# NISCH, Nischarin in Sus scrofa

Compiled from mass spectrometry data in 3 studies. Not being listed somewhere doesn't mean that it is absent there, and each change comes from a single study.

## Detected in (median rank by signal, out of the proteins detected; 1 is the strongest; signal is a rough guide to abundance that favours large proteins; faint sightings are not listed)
- pituitary gland; #1600 of 6400 (1 study)
- endometrium; #3100 of 5100 (1 study)
- pancreas; #4100 of 6900 (1 study)